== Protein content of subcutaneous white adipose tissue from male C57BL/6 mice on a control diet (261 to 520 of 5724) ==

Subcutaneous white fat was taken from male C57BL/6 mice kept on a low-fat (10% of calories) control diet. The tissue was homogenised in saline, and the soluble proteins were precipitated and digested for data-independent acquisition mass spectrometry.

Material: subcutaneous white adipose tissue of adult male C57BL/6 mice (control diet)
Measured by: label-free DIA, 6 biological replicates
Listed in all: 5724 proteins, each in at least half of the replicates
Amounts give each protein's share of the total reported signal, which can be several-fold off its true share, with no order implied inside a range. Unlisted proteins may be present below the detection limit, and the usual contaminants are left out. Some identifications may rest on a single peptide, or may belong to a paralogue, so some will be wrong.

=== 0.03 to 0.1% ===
ATP-binding cassette sub-family D member 2 (Abcd2); Putative protein-lysine deacylase ABHD14B (Abhd14b); Long-chain specific acyl-CoA dehydrogenase, mitochondrial (Acadl); Very long-chain specific acyl-CoA dehydrogenase, mitochondrial (Acadvl); Angiotensin-converting enzyme (Ace); Cytoplasmic aconitate hydratase (Aco1); Medium-chain acyl-CoA ligase ACSF2, mitochondrial (Acsf2); Acetyl-coenzyme A synthetase, cytoplasmic (Acss2); Alpha-centractin (Actr1a); Actin-related protein 3 (Actr3); Alcohol dehydrogenase 1 (Adh1); Alcohol dehydrogenase class-3 (Adh5); 1-acyl-sn-glycerol-3-phosphate acyltransferase beta (Agpat2); Adenosylhomocysteinase (Ahcy); Alpha-2-HS-glycoprotein (Ahsg); GTP:AMP phosphotransferase AK3, mitochondrial (Ak3); Aldo-keto reductase family 1 member A1 (Akr1a1); Aldehyde dehydrogenase, cytosolic 1 (Aldh1a7); Delta-1-pyrroline-5-carboxylate dehydrogenase, mitochondrial (Aldh4a1); Anaphase-promoting complex subunit 2 (Anapc2); Annexin A4 (Anxa4); Adipocyte plasma membrane-associated protein (Apmap); ADP-ribosylation factor 3 (Arf3/Arf1); Rho GDP-dissociation inhibitor 2 (Arhgdib); Actin-related protein 2/3 complex subunit 3 (Arpc3); Actin-related protein 2/3 complex subunit 4 (Arpc4); Actin-related protein 2/3 complex subunit 5 (Arpc5).
Arf-GAP with SH3 domain, ANK repeat and PH domain-containing protein 2 (Asap2); Bifunctional purine biosynthesis protein ATIC (Atic); Sodium/potassium-transporting ATPase subunit alpha-3 (Atp1a3); Sodium/potassium-transporting ATPase subunit beta-3 (Atp1b3); ATP synthase F(1) complex subunit epsilon, mitochondrial (Atp5f1e); ATP synthase peripheral stalk subunit d, mitochondrial (Atp5pd); ATP synthase peripheral stalk subunit OSCP, mitochondrial (Atp5po); Flavin reductase (NADPH) (Blvrb); Basigin (Bsg); Complement C4-B (C4b); Carbonic anhydrase 2 (Ca2); Cullin-associated NEDD8-dissociated protein 1 (Cand1); Calpain small subunit 1 (Capns1); F-actin-capping protein subunit beta (Capzb); Caveolin-1 (Cav1); Caveolin-2 (Cav2); Carbonyl reductase [NADPH] 1 (Cbr1); Carbonyl reductase [NADPH] 2 (Cbr2); T-complex protein 1 subunit gamma (Cct3); T-complex protein 1 subunit theta (Cct8); Scavenger receptor cysteine-rich type 1 protein M130 (Cd163); Cell division control protein 42 homolog (Cdc42); Clathrin light chain A (Clta); Clusterin (Clu); Carboxymethylenebutenolidase homolog (Cmbl); UMP-CMP kinase (Cmpk1); Collagen alpha-1(XV) chain (Col15a1).
Coatomer subunit beta' (Copb2); Coronin-1A (Coro1a); Coactosin-like protein (Cotl1); Cytochrome c oxidase subunit 6C (Cox6c); Carnitine O-palmitoyltransferase 2, mitochondrial (Cpt2); Cysteine-rich protein 1 (Crip1); Cathepsin Z (Ctsz); Cytochrome b5 type B (Cyb5b); NADH-cytochrome b5 reductase 3 (Cyb5r3); Cytochrome c1, heme protein, mitochondrial (Cyc1); Cytochrome P450 2E1 (Cyp2e1); Dolichyl-diphosphooligosaccharide--protein glycosyltransferase 48 kDa subunit (Ddost); D-dopachrome decarboxylase (Ddt); Trans-1,2-dihydrobenzene-1,2-diol dehydrogenase (Dhdh); Dihydrolipoyl dehydrogenase, mitochondrial (Dld); Dihydrolipoyllysine-residue succinyltransferase component of 2-oxoglutarate dehydrogenase complex, mitochondrial (Dlst); Aspartyl aminopeptidase (Dnpep); Dipeptidase 1 (Dpep1); Dermatopontin (Dpt); Destrin (Dstn); Dynein light chain roadblock-type 1 (Dynlrb1); Epidermal growth factor receptor (Egfr); EH domain-containing protein 4 (Ehd4); Eukaryotic initiation factor 4A-III (Eif4a3); Eukaryotic translation initiation factor 5A-1 (Eif5a); Ectonucleoside triphosphate diphosphohydrolase 2 (Entpd2); DNA excision repair protein ERCC-6-like 2 (Ercc6l2).
Endoplasmic reticulum resident protein 29 (Erp29); S-formylglutathione hydrolase (Esd); Prothrombin (F2); Fumarylacetoacetase (Fah); Fetuin-B (Fetub); Peptidyl-prolyl cis-trans isomerase FKBP2 (Fkbp2); Fibronectin (Fn1); Vitamin D-binding protein (Gc); Rab GDP dissociation inhibitor alpha (Gdi1); Lactoylglutathione lyase (Glo1); Glutaredoxin-3 (Glrx3); Guanine nucleotide-binding protein G(I)/G(S)/G(T) subunit beta-1 (Gnb1); Aspartate aminotransferase, mitochondrial (Got2); Glucose-6-phosphate isomerase (Gpi); Glutathione peroxidase 3 (Gpx3); Phospholipid hydroperoxide glutathione peroxidase GPX4 (Gpx4); Glutathione S-transferase A3 (Gsta3); Glutathione S-transferase omega-1 (Gsto1); Maleylacetoacetate isomerase (Gstz1); Histone H1.1 (H1-1); Histone H1.4 (H1-4); GDH/6PGL endoplasmic bifunctional protein (H6pd); 3-hydroxyisobutyryl-CoA hydrolase, mitochondrial (Hibch); Adenosine 5'-monophosphoramidase HINT1 (Hint1); Heterogeneous nuclear ribonucleoproteins C1/C2 (Hnrnpc); Heterogeneous nuclear ribonucleoprotein D0 (Hnrnpd); Heterogeneous nuclear ribonucleoprotein H (Hnrnph1).
Heterogeneous nuclear ribonucleoprotein K (Hnrnpk); Haptoglobin (Hp); 11-beta-hydroxysteroid dehydrogenase 1 (Hsd11b1); 3-hydroxyacyl-CoA dehydrogenase type-2 (Hsd17b10); Heat shock protein HSP 90-alpha (Hsp90aa1); Heat shock 70 kDa protein 4 (Hspa4); Huntingtin (Htt); Isocitrate dehydrogenase [NADP], mitochondrial (Idh2); Non-homologous end joining factor IFFO1 (Iffo1); Ig gamma-1 chain C region secreted form (Ighg1); Immunoglobulin heavy constant gamma 2B (Ighg2b); Inositol monophosphatase 1 (Impa1); Inhibitor of carbonic anhydrase (Inhca); Indolethylamine N-methyltransferase (Inmt); Ras GTPase-activating-like protein IQGAP1 (Iqgap1); Laminin subunit beta-1 (Lamb1); Cytosol aminopeptidase (Lap3); LIM and SH3 domain protein 1 (Lasp1); L-lactate dehydrogenase B chain (Ldhb); Latent-transforming growth factor beta-binding protein 3 (Ltbp3); Acyl-protein thioesterase 1 (Lypla1); Mitogen-activated protein kinase 3 (Mapk3); Myelin basic protein (Mbp); Cell surface glycoprotein MUC18 (Mcam); Methylcrotonoyl-CoA carboxylase subunit alpha, mitochondrial (Mccc1); Microsomal glutathione S-transferase 1 (Mgst1); Macrophage migration inhibitory factor (Mif).
55 kDa erythrocyte membrane protein (Mpp1); Macrophage mannose receptor 1 (Mrc1); Mitochondrial amidoxime reducing component 2 (Mtarc2); Myosin-10 (Myh10); Myosin-9 (Myh9); Myosin regulatory light chain 12B (Myl12b); Myosin light polypeptide 6 (Myl6); Nucleosome assembly protein 1-like 1 (Nap1l1); Condensin complex subunit 2 (Ncaph); Protein NDRG2 (Ndrg2); NADH dehydrogenase [ubiquinone] 1 beta subcomplex subunit 10 (Ndufb10); NADH dehydrogenase [ubiquinone] flavoprotein 1, mitochondrial (Ndufv1); Nidogen-1 (Nid1); Mimecan (Ogn); Oligophrenin-1 (Ophn1); Polyadenylate-binding protein 1 (Pabpc1); Platelet-activating factor acetylhydrolase IB subunit alpha2 (Pafah1b2); Poly(rC)-binding protein 1 (Pcbp1); Poly(rC)-binding protein 2 (Pcbp2); Propionyl-CoA carboxylase alpha chain, mitochondrial (Pcca); Phosphoenolpyruvate carboxykinase, cytosolic [GTP] (Pck1); Platelet-derived growth factor receptor alpha (Pdgfra); Xaa-Pro dipeptidase (Pepd); Prohibitin-2 (Phb2); Plasminogen (Plg); Perilipin-4 (Plin4); Purine nucleoside phosphorylase (Pnp).
Patatin-like phospholipase domain-containing protein 2 (Pnpla2); Serum paraoxonase/lactonase 3 (Pon3); Peptidyl-prolyl cis-trans isomerase B (Ppib); Serine/threonine-protein phosphatase 2A catalytic subunit alpha isoform (Ppp2ca); Serine/threonine-protein phosphatase 2A 65 kDa regulatory subunit A alpha isoform (Ppp2r1a); cAMP-dependent protein kinase type II-beta regulatory subunit (Prkar2b); Glucosidase 2 subunit beta (Prkcsh); Prostamide/prostaglandin F synthase (Prxl2b); Phosphoserine aminotransferase (Psat1); Proteasome subunit alpha type-3 (Psma3); Proteasome subunit alpha type-4 (Psma4); Proteasome subunit alpha type-6 (Psma6); Proteasome activator complex subunit 1 (Psme1); Prostaglandin E synthase 3 (Ptges3); Glycogen phosphorylase, brain form (Pygb); Glycogen phosphorylase, muscle form (Pygm); Ras-related protein Rab-10 (Rab10); Ras-related protein Rab-1A (Rab1a); Small ribosomal subunit protein RACK1 (Rack1); DNA repair protein RAD50 (Rad50); Ras-related protein Rap-1b (Rap1b); Radixin (Rdx); Rho-related GTP-binding protein RhoC (Rhoc); Ribonuclease inhibitor (Rnh1); Large ribosomal subunit protein uL11 (Rpl12); Large ribosomal subunit protein eL18 (Rpl18); Large ribosomal subunit protein eL27 (Rpl27).
Large ribosomal subunit protein uL15 (Rpl27a); Large ribosomal subunit protein uL3 (Rpl3); Large ribosomal subunit protein eL30 (Rpl30); Large ribosomal subunit protein eL42 (Rpl36a); Large ribosomal subunit protein uL18 (Rpl5); Large ribosomal subunit protein P1 (Rplp1); Dolichyl-diphosphooligosaccharide--protein glycosyltransferase subunit 1 (Rpn1); Small ribosomal subunit protein uS15 (Rps13); Small ribosomal subunit protein uS8 (Rps15a); Small ribosomal subunit protein uS10 (Rps20); Small ribosomal subunit protein eS21 (Rps21); Small ribosomal subunit protein eS25 (Rps25); Small ribosomal subunit protein eS28 (Rps28); Small ribosomal subunit protein eS4 (Rps4x); Small ribosomal subunit protein eS6 (Rps6); Small ribosomal subunit protein eS7 (Rps7); Small ribosomal subunit protein eS8 (Rps8); Ras-related protein R-Ras (Rras); Reticulon-4 (Rtn4); Protein S100-A10 (S100a10); Protein S100-A6 (S100a6); Deoxynucleoside triphosphate triphosphohydrolase SAMHD1 (Samhd1); Small COPII coat GTPase SAR1B (Sar1b); Succinate dehydrogenase [ubiquinone] iron-sulfur subunit, mitochondrial (Sdhb); Alpha-2-antiplasmin (Serpinf2); Adapter Sh3bgrl (Sh3bgrl); Mitochondrial dicarboxylate carrier (Slc25a10).
Long-chain fatty acid transport protein 1 (Slc27a1); Sorting nexin-3 (Snx3); Sorting nexin-5 (Snx5); SPARC (Sparc); Spectrin alpha chain, non-erythrocytic 1 (Sptan1); Spectrin beta chain, non-erythrocytic 1 (Sptbn1); Hsc70-interacting protein (St13); Metalloreductase STEAP4 (Steap4); Succinate--CoA ligase [ADP-forming] subunit beta, mitochondrial (Sucla2); Small ubiquitin-related modifier 3 (Sumo3); Synemin (Synm); Transgelin-2 (Tagln2); Threonine--tRNA ligase, mitochondrial (Tars2); Very-long-chain enoyl-CoA reductase (Tecr); Thyroid hormone-inducible hepatic protein (Thrsp); Heat shock protein 75 kDa, mitochondrial (Trap1); Trafficking protein particle complex subunit 10 (Trappc10); Tubulin beta-5 chain (Tubb5); Elongation factor Tu, mitochondrial (Tufm); Thioredoxin domain-containing protein 17 (Txndc17); Ubiquitin-like modifier-activating enzyme 1 (Uba1); Ubiquitin-conjugating enzyme E2 L3 (Ube2l3); Cytochrome b-c1 complex subunit 1, mitochondrial (Uqcrc1); Cytochrome b-c1 complex subunit 2, mitochondrial (Uqcrc2); Cytochrome b-c1 complex subunit Rieske, mitochondrial (Uqcrfs1); Ubiquitin carboxyl-terminal hydrolase 5 (Usp5); Synaptic vesicle membrane protein VAT-1 homolog (Vat1).
Vinculin (Vcl); Non-selective voltage-gated ion channel VDAC1 (Vdac1); Non-selective voltage-gated ion channel VDAC2 (Vdac2); Non-selective voltage-gated ion channel VDAC3 (Vdac3); Vacuolar protein sorting-associated protein 35 (Vps35); Vitronectin (Vtn); Xanthine dehydrogenase/oxidase (Xdh); 14-3-3 protein epsilon (Ywhae).

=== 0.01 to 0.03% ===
V-type proton ATPase subunit B, brain isoform (Atp6v1b2); Calcineurin B homologous protein 1 (Chp1); Class II histocompatibility antigen, M beta 1 chain (H2-DMb1); 3-hydroxyisobutyrate dehydrogenase, mitochondrial (Hibadh); Isoamyl acetate-hydrolyzing esterase 1 homolog (Iah1); Serine/threonine-protein phosphatase 2A activator (Ptpa); Retinol-binding protein 4 (Rbp4); Small ribosomal subunit protein uS5 (Rps2); Small ribosomal subunit protein eS1 (Rps3a).